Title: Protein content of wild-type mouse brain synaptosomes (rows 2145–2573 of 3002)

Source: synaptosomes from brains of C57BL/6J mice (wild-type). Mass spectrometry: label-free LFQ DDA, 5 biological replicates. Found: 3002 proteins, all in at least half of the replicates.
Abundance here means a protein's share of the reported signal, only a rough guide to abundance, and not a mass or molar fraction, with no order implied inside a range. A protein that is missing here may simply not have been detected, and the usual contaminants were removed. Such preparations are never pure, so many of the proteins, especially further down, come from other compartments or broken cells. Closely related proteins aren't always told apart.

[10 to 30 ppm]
gene_name,protein
Abcf2,ATP-binding cassette sub-family F member 2
Abhd17b,Alpha/beta hydrolase domain-containing protein 17B
Acap2,"Arf-GAP with coiled-coil, ANK repeat and PH domain-containing protein 2"
Acp6,Lysophosphatidic acid phosphatase type 6
Adcy1,Adenylate cyclase type 1
Adrm1,Proteasomal ubiquitin receptor ADRM1
Akap12,A-kinase anchor protein 12
Akt3,RAC-gamma serine/threonine-protein kinase
Alad,Delta-aminolevulinic acid dehydratase
Aldh3b1,Aldehyde dehydrogenase family 3 member B1
Amt,"Aminomethyltransferase, mitochondrial"
Ankfy1,Rabankyrin-5
Anp32a,Acidic leucine-rich nuclear phosphoprotein 32 family member A
Anxa2,Annexin A2
Ap3m1,AP-3 complex subunit mu-1
Apba1,Amyloid-beta A4 precursor protein-binding family A member 1
Appl2,DCC-interacting protein 13-beta
Arfgef3,Brefeldin A-inhibited guanine nucleotide-exchange protein 3
Arhgap5,Rho GTPase-activating protein 5
Arl6,ADP-ribosylation factor-like protein 6
Arpin,Arpin
Asl,Argininosuccinate lyase
Atg7,Ubiquitin-like modifier-activating enzyme ATG7
Atl3,Atlastin-3
Bag5,BAG family molecular chaperone regulator 5
Banf1,Barrier-to-autointegration factor
Bckdhb,"2-oxoisovalerate dehydrogenase subunit beta, mitochondrial"
C1ql3,Complement C1q-like protein 3
C2cd5,C2 domain-containing protein 5
Cacnb1,Voltage-dependent L-type calcium channel subunit beta-1
Camkk1,Calcium/calmodulin-dependent protein kinase kinase 1
Carmil2,"Capping protein, Arp2/3 and myosin-I linker protein 2"
Cbarp,Voltage-dependent calcium channel beta subunit-associated regulatory protein
Ccdc136,Coiled-coil domain-containing protein 136
Ccdc88a,Girdin
Cd99l2,CD99 antigen-like protein 2
Cdc42bpa,Serine/threonine-protein kinase MRCK alpha
Cdc42ep4,Cdc42 effector protein 4
Cdk18,Cyclin-dependent kinase 18
Cdkl5,Cyclin-dependent kinase-like 5
Cetn2,Centrin-2
Chmp5,Charged multivesicular body protein 5
Clec2l,C-type lectin domain family 2 member L
Clmn,Calmin
Clptm1,Putative lipid scramblase CLPTM1
Cnpy2,Protein canopy homolog 2
Coa3,"Cytochrome c oxidase assembly factor 3 homolog, mitochondrial"
Comtd1,Catechol O-methyltransferase domain-containing protein 1
Copb1,Coatomer subunit beta
Coq8a,"Atypical kinase COQ8A, mitochondrial"
Cpt1c,Palmitoyl thioesterase CPT1C
Creld1,Protein disulfide isomerase Creld1
Crtc1,CREB-regulated transcription coactivator 1
Cryzl1,Quinone oxidoreductase-like protein 1
Csnk1a1,Casein kinase I isoform alpha
Ctsl,Procathepsin L
Cuta,Protein CutA
Cygb,Cytoglobin
Dab2ip,Disabled homolog 2-interacting protein
Dclk2,Serine/threonine-protein kinase DCLK2
Dctn6,Dynactin subunit 6
Dcun1d1,DCN1-like protein 1
Ddx1,ATP-dependent RNA helicase DDX1
Denr,Density-regulated protein
Dgkq,Diacylglycerol kinase theta
Dip2a,Disco-interacting protein 2 homolog A
Dock4,Dedicator of cytokinesis protein 4
Dock9,Dedicator of cytokinesis protein 9
Drg2,Developmentally-regulated GTP-binding protein 2
Dtymk,Thymidylate kinase
Dusp15,Dual specificity protein phosphatase 15
Ecsit,"Evolutionarily conserved signaling intermediate in Toll pathway, mitochondrial"
Eif1/Eif1b,Eukaryotic translation initiation factor 1
Eif2s3x,"Eukaryotic translation initiation factor 2 subunit 3, X-linked"
Eif4g1,Eukaryotic translation initiation factor 4 gamma 1
Emb,Embigin
Emc2,ER membrane protein complex subunit 2
Eml1,Echinoderm microtubule-associated protein-like 1
Endog,"Endonuclease G, mitochondrial"
Etf1,Eukaryotic peptide chain release factor subunit 1
Exoc6b,Exocyst complex component 6B
Extl2,Exostosin-like 2
F3,Tissue factor
Faim2,Protein lifeguard 2
Fam81a,Protein FAM81A
Fmnl1,Formin-like protein 1
Folh1,Glutamate carboxypeptidase 2
Gabarapl1,Gamma-aminobutyric acid receptor-associated protein-like 1
Gabrb1,Gamma-aminobutyric acid receptor subunit beta-1
Gapvd1,GTPase-activating protein and VPS9 domain-containing protein 1
Gatm,"Glycine amidinotransferase, mitochondrial"
Gbe1,"1,4-alpha-glucan-branching enzyme"
Gcat,"2-amino-3-ketobutyrate coenzyme A ligase, mitochondrial"
Gclm,Glutamate--cysteine ligase regulatory subunit
Gga3,ADP-ribosylation factor-binding protein GGA3
Ggct,Gamma-glutamylcyclotransferase
Gmppb,Mannose-1-phosphate guanylyltransferase catalytic subunit beta
Gng4,Guanine nucleotide-binding protein G(I)/G(S)/G(O) subunit gamma-4
Gprin3,G protein-regulated inducer of neurite outgrowth 3
Grm1,Metabotropic glutamate receptor 1
Gss,Glutathione synthetase
Gucy1a1,Guanylate cyclase soluble subunit alpha-1
Hmgb1,High mobility group protein B1
Ift81,Intraflagellar transport protein 81 homolog
Inf2,Inverted formin-2
Ipo9,Importin-9
Isoc1,Isochorismatase domain-containing protein 1
Kars1,Lysine--tRNA ligase
Kcnc3,Voltage-gated potassium channel KCNC3
Kcnj4,Inward rectifier potassium channel 4
Kcnq2,Potassium voltage-gated channel subfamily KQT member 2
Kif3b,Kinesin-like protein KIF3B
Kpna6,Importin subunit alpha-7
Lars2,"Probable leucine--tRNA ligase, mitochondrial"
Lmbrd2,G-protein coupled receptor-associated protein LMBRD2
Lmna,Prelamin-A/C
Lpar1,Lysophosphatidic acid receptor 1
Lrrc47,Leucine-rich repeat-containing protein 47
Lrrtm2,Leucine-rich repeat transmembrane neuronal protein 2
M6pr,Cation-dependent mannose-6-phosphate receptor
Man2c1,Alpha-mannosidase 2C1
Marcksl1,MARCKS-related protein
Mat2b,Methionine adenosyltransferase 2 subunit beta
Mesd,LRP chaperone MESD
Mlst8,Target of rapamycin complex subunit LST8
Mmgt1,ER membrane protein complex subunit 5
Mrpl15,Large ribosomal subunit protein uL15m
Mrpl19,Large ribosomal subunit protein bL19m
Mrpl23,Large ribosomal subunit protein uL23m
Mrpl37,Large ribosomal subunit protein mL37
Mrpl39,Large ribosomal subunit protein mL39
Mrpl40,Large ribosomal subunit protein mL40
Mrpl45,Large ribosomal subunit protein mL45
Mrps16,Small ribosomal subunit protein bS16m
Mrps2,Small ribosomal subunit protein uS2m
Mrps24,Small ribosomal subunit protein uS3m
Mrps31,Small ribosomal subunit protein mS31
Msn,Moesin
Msrb2,"Methionine-R-sulfoxide reductase B2, mitochondrial"
Mtmr9,Myotubularin-related protein 9
Mydgf,Myeloid-derived growth factor
Necab1,N-terminal EF-hand calcium-binding protein 1
Nlgn4l,Neuroligin 4-like
Nme3,Nucleoside diphosphate kinase 3
Nt5m,"5'(3')-deoxyribonucleotidase, mitochondrial"
Ntng1,Netrin-G1
Nubpl,Iron-sulfur cluster transfer protein NUBPL
Nucb1,Nucleobindin-1
Nudcd3,NudC domain-containing protein 3
Nudt9,"ADP-ribose pyrophosphatase, mitochondrial"
Osbpl10,Oxysterol-binding protein-related protein 10
P0C913,Overexpressed in colon carcinoma 1 protein homolog
Pa2g4,Proliferation-associated protein 2G4
Paip1,Polyadenylate-binding protein-interacting protein 1
Pak5,Serine/threonine-protein kinase PAK 5
Pars2,"Probable proline--tRNA ligase, mitochondrial"
Pcsk2,Neuroendocrine convertase 2
Pef1,Peflin
Penk,Proenkephalin-A
Pepd,Xaa-Pro dipeptidase
Pgrmc2,Membrane-associated progesterone receptor component 2
Pik3r4,Phosphoinositide 3-kinase regulatory subunit 4
Pithd1,PITH domain-containing protein 1
Plaa,Phospholipase A-2-activating protein
Plekhb1,Pleckstrin homology domain-containing family B member 1
Plin3,Perilipin-3
Plppr3,Phospholipid phosphatase-related protein type 3
Plxna2,Plexin-A2
Pnpla8,Calcium-independent phospholipase A2-gamma
Pon2,Serum paraoxonase/arylesterase 2
Ppm1f,Protein phosphatase 1F
Ppp2r5a,Serine/threonine-protein phosphatase 2A 56 kDa regulatory subunit alpha isoform
Pptc7,Protein phosphatase PTC7 homolog
Prkaa1,5'-AMP-activated protein kinase catalytic subunit alpha-1
Prkaa2,5'-AMP-activated protein kinase catalytic subunit alpha-2
Prkab2,5'-AMP-activated protein kinase subunit beta-2
Prkag2,5'-AMP-activated protein kinase subunit gamma-2
Prune2,Protein prune homolog 2
Psmd4,26S proteasome non-ATPase regulatory subunit 4
Psme1,Proteasome activator complex subunit 1
Ptgds,Prostaglandin-H2 D-isomerase
Ptpn23,Tyrosine-protein phosphatase non-receptor type 23
Ptrh2,"Peptidyl-tRNA hydrolase 2, mitochondrial"
Q91V76,Ester hydrolase C11orf54 homolog
Rab15,Ras-related protein Rab-15
Rab27b,Ras-related protein Rab-27B
Rab2b,Ras-related protein Rab-2B
Rab9b,Ras-related protein Rab-9B
Rasa3,Ras GTPase-activating protein 3
Rbp1,Retinol-binding protein 1
Rbx1,E3 ubiquitin-protein ligase RBX1
Rell2,RELT-like protein 2
Reps1,RalBP1-associated Eps domain-containing protein 1
Rer1,Protein RER1
Rexo2,"Oligoribonuclease, mitochondrial"
Rnf214,RING finger protein 214
Rpl23a,Large ribosomal subunit protein uL23
Rpl24,Large ribosomal subunit protein eL24
Rpl29,Large ribosomal subunit protein eL29
Rpl7,Large ribosomal subunit protein uL30
Rplp1,Large ribosomal subunit protein P1
Rps10,Small ribosomal subunit protein eS10
Rps11,Small ribosomal subunit protein uS17
Rps14,Small ribosomal subunit protein uS11
Rps15,Small ribosomal subunit protein uS19
Rps19,Small ribosomal subunit protein eS19
Rps5,Small ribosomal subunit protein uS7
Rps6,Small ribosomal subunit protein eS6
Rptor,Regulatory-associated protein of mTOR
Rundc3a,RUN domain-containing protein 3A
Scd4,Stearoyl-CoA desaturase 4
Scn4b,Sodium channel regulatory subunit beta-4
Sdc3,Syndecan-3
Sec13,Protein SEC13 homolog
Sec61b,Protein transport protein Sec61 subunit beta
Selenbp1/Selenbp2,Methanethiol oxidase
Sema4a,Semaphorin-4A
Sema4d,Semaphorin-4D
Sez6l2,Seizure 6-like protein 2
Sh3kbp1,SH3 domain-containing kinase-binding protein 1
Slc22a23,Solute carrier family 22 member 23
Slc27a1,Long-chain fatty acid transport protein 1
Slc30a1,Proton-coupled zinc antiporter SLC30A1
Slc4a7,Sodium bicarbonate cotransporter 3
Sms,Spermine synthase
Snap29,Synaptosomal-associated protein 29
Spcs2,Signal peptidase complex subunit 2
Spg7,Mitochondrial inner membrane m-AAA protease component paraplegin
Srpk2,SRSF protein kinase 2
Ssr1,Translocon-associated protein subunit alpha
Stxbp6,Syntaxin-binding protein 6
Surf1,Surfeit locus protein 1
Svop,Synaptic vesicle 2-related protein
Syncrip,Heterogeneous nuclear ribonucleoprotein Q
Syt11,Synaptotagmin-11
Th,Tyrosine 3-monooxygenase
Timm23,Mitochondrial import inner membrane translocase subunit Tim23
Timmdc1,"Complex I assembly factor TIMMDC1, mitochondrial"
Tmed4,Transmembrane emp24 domain-containing protein 4
Tmem35a,Novel acetylcholine receptor chaperone
Tmem43,Transmembrane protein 43
Tnpo3,Transportin-3
Tpp1,Tripeptidyl-peptidase 1
Trappc9,Trafficking protein particle complex subunit 9
Trp53i11,Tumor protein p53-inducible protein 11
Trpv2,Transient receptor potential cation channel subfamily V member 2
Tsc2,Tuberin
Ttc1,Tetratricopeptide repeat protein 1
Ttc19,"Tetratricopeptide repeat protein 19, mitochondrial"
Ttpal,Alpha-tocopherol transfer protein-like
Ttyh3,Protein tweety homolog 3
Txndc5,Thioredoxin domain-containing protein 5
Ube2k,Ubiquitin-conjugating enzyme E2 K
Ufm1,Ubiquitin-fold modifier 1
Upf1,Regulator of nonsense transcripts 1
Vac14,Protein VAC14 homolog
Vars1,Valine--tRNA ligase
Vmp1,Vacuole membrane protein 1
Vps16,Vacuolar protein sorting-associated protein 16 homolog
Vps18,Vacuolar protein sorting-associated protein 18 homolog
Vps25,Vacuolar protein-sorting-associated protein 25
Vps33b,Vacuolar protein sorting-associated protein 33B
Vti1b,Vesicle transport through interaction with t-SNAREs homolog 1B
Wdr41,WD repeat-containing protein 41
Wdr54,WD repeat-containing protein 54
Wipf3,WAS/WASL-interacting protein family member 3
Zfyve1,Zinc finger FYVE domain-containing protein 1

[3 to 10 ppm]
gene,protein_name
Abracl,Costars family protein ABRACL
Acot1,Acyl-coenzyme A thioesterase 1
Acss2,"Acetyl-coenzyme A synthetase, cytoplasmic"
Acy1,Aminoacylase-1
Adgrb2,Adhesion G protein-coupled receptor B2
Ado,2-aminoethanethiol dioxygenase
Agfg2,Arf-GAP domain and FG repeat-containing protein 2
Aifm3,Apoptosis-inducing factor 3
Aimp1,Aminoacyl tRNA synthase complex-interacting multifunctional protein 1
Akap10,"A-kinase anchor protein 10, mitochondrial"
Akr1e2,"1,5-anhydro-D-fructose reductase"
Apba2,Amyloid-beta A4 precursor protein-binding family A member 2
Aplp2,Amyloid beta precursor like protein 2
Arhgap23,Rho GTPase-activating protein 23
Arhgap25,Rho GTPase-activating protein 25
Arhgef9,Rho guanine nucleotide exchange factor 9
Arl2,ADP-ribosylation factor-like protein 2
Armt1,Damage-control phosphatase ARMT1
Arvcf,Splicing regulator ARVCF
Atg3,Ubiquitin-like-conjugating enzyme ATG3
Baiap3,BAI1-associated protein 3
Bles03,UPF0696 protein C11orf68 homolog
Bola1,BolA-like protein 1
Bola2,BolA-like protein 2
Brcc3,Lys-63-specific deubiquitinase BRCC36
C2cd4c,C2 calcium-dependent domain-containing protein 4C
Ca10,Carbonic anhydrase-related protein 10
Ccdc47,PAT complex subunit CCDC47
Ccdc6,Coiled-coil domain-containing protein 6
Cdh10,Cadherin-10
Cdk14,Cyclin-dependent kinase 14
Chid1,Chitinase domain-containing protein 1
Chmp7,Charged multivesicular body protein 7
Chrm1,Muscarinic acetylcholine receptor M1
Cisd2,CDGSH iron-sulfur domain-containing protein 2
Clpx,"ATP-dependent clpX-like chaperone, mitochondrial"
Clstn1,Calsyntenin-1
Coq3,"Ubiquinone biosynthesis O-methyltransferase, mitochondrial"
Cpeb3,Cytoplasmic polyadenylation element-binding protein 3
Cr1l,Complement component receptor 1-like protein
Crbn,Protein cereblon
Csnk1g3,Casein kinase I isoform gamma-3
Ddhd1,Phospholipase DDHD1
Ddi2,Protein DDI1 homolog 2
Ddx6,Probable ATP-dependent RNA helicase DDX6
Dgkz,Diacylglycerol kinase zeta
Diaph1,Protein diaphanous homolog 1
Dmd,Dystrophin
Dnajb1,DnaJ homolog subfamily B member 1
Efnb3,Ephrin-B3
Ehd4,EH domain-containing protein 4
Eif3c,Eukaryotic translation initiation factor 3 subunit C
Eif3i,Eukaryotic translation initiation factor 3 subunit I
Eif4e,Eukaryotic translation initiation factor 4E
Eml2,Echinoderm microtubule-associated protein-like 2
Eps15,Epidermal growth factor receptor substrate 15
Fam241b,Protein FAM241B
Flad1,FAD synthase
Fry,Protein furry homolog
Gfra2,GDNF family receptor alpha-2
Gjb6,Gap junction beta-6 protein
Golga7,Golgin subfamily A member 7
Gpt2,Alanine aminotransferase 2
Gria4,Glutamate receptor 4
Hax1,HCLS1-associated protein X-1
Hdac6,Protein deacetylase HDAC6
Irgq,Immunity-related GTPase family Q protein
Itm2b,Integral membrane protein 2B
Kazn,Kazrin
Kcnab1,Voltage-gated potassium channel subunit beta-1
Kcnc2,Voltage-gated potassium channel KCNC2
Kcnd3,A-type voltage-gated potassium channel KCND3
Kifap3,Kinesin-associated protein 3
Kifbp,KIF-binding protein
Lcp1,Plastin-2
Lman2,Vesicular integral-membrane protein VIP36
Lztfl1,Leucine zipper transcription factor-like protein 1
Manf,Mesencephalic astrocyte-derived neurotrophic factor
Map1s,Microtubule-associated protein 1S
Map7d1,MAP7 domain-containing protein 1
Mark4,MAP/microtubule affinity-regulating kinase 4
Mboat7,Membrane-bound acylglycerophosphatidylinositol O-acyltransferase MBOAT7
Mipep,Mitochondrial intermediate peptidase
Mprip,Myosin phosphatase Rho-interacting protein
Mrpl13,Large ribosomal subunit protein uL13m
Mrpl41,Large ribosomal subunit protein mL41
Mrps28,Small ribosomal subunit protein bS1m
Mtif2,"Translation initiation factor IF-2, mitochondrial"
Mtmr7,Phosphatidylinositol-3-phosphate phosphatase MTMR7
Naca,"Nascent polypeptide-associated complex subunit alpha, muscle-specific form"
Nagk,N-acetyl-D-glucosamine kinase
Nans,N-acetylneuraminate-9-phosphate synthase
Nap1l5,Nucleosome assembly protein 1-like 5
Nck2,Cytoplasmic protein NCK2
Nsmf,NMDA receptor synaptonuclear signaling and neuronal migration factor
Ntrk3,NT-3 growth factor receptor
Numb,Protein numb homolog
Oplah,5-oxoprolinase
Pcdha4/Pcdhga4,Protocadherin alpha-4
Pde4dip,Myomegalin
Pex14,Peroxisomal membrane protein PEX14
Pgm3,Phosphoacetylglucosamine mutase
Pick1,PRKCA-binding protein
Pigs,GPI-anchor transamidase component PIGS
Pisd,"Phosphatidylserine decarboxylase proenzyme, mitochondrial"
Pkia,cAMP-dependent protein kinase inhibitor alpha
Plppr2,Phospholipid phosphatase-related protein type 2
Plxnc1,Plexin-C1
Plxnd1,Plexin-D1
Ppox,Protoporphyrinogen oxidase
Ppp1r14a,Protein phosphatase 1 regulatory subunit 14A
Preb,Guanine nucleotide-exchange factor SEC12
Prmt5,Protein arginine N-methyltransferase 5
Psph,Phosphoserine phosphatase
Qrsl1,"Glutamyl-tRNA(Gln) amidotransferase subunit A, mitochondrial"
Rab39b,Ras-related protein Rab-39B
Rars2,"Probable arginine--tRNA ligase, mitochondrial"
Rasgrp2,RAS guanyl-releasing protein 2
Ric8a,Chaperone Ric-8A
Rmdn1,Regulator of microtubule dynamics protein 1
Rmnd1,Required for meiotic nuclear division protein 1 homolog
Rp2,Protein XRP2
Rpl36a,Large ribosomal subunit protein eL42
Rpl37a,Large ribosomal subunit protein eL43
Rps12,Small ribosomal subunit protein eS12
Rps25,Small ribosomal subunit protein eS25
Rragb/Rraga,Ras-related GTP-binding protein B
Rragc,Ras-related GTP-binding protein C
S100a13,Protein S100-A13
Scfd2,Sec1 family domain-containing protein 2
Sdf2,Stromal cell-derived factor 2
Selenow,Selenoprotein W
Sfpq,"Splicing factor, proline- and glutamine-rich"
Shisa6,Protein shisa-6
Sirt3,NAD-dependent protein deacetylase sirtuin-3
Slc12a6,Solute carrier family 12 member 6
Sncg,Gamma-synuclein
Sphk2,Sphingosine kinase 2
Stx4,Syntaxin-4
Stxbp3,Syntaxin-binding protein 3
Tardbp,TAR DNA-binding protein 43
Tigar,"Fructose-2,6-bisphosphatase TIGAR"
Tmem132a,Transmembrane protein 132A
Tmem143,Transmembrane protein 143
Tmem160,Transmembrane protein 160
Tmem177,Transmembrane protein 177
Tpbg,Trophoblast glycoprotein
Trappc11,Trafficking protein particle complex subunit 11
Trappc4,Trafficking protein particle complex subunit 4
Trappc6b,Trafficking protein particle complex subunit 6B
Tsc1,Hamartin
Tusc2,Tumor suppressor candidate 2
Ube2z,Ubiquitin-conjugating enzyme E2 Z
Ube3a,Ubiquitin-protein ligase E3A
Usp46,Ubiquitin carboxyl-terminal hydrolase 46
Vti1a,Vesicle transport through interaction with t-SNAREs homolog 1A
Wdr77,Methylosome protein WDR77
Xkr4,XK-related protein 4
Xpnpep3,Xaa-Pro aminopeptidase 3
Yars2,"Tyrosine--tRNA ligase, mitochondrial"
Yme1l1,ATP-dependent zinc metalloprotease YME1L1
Zdhhc5,Palmitoyltransferase ZDHHC5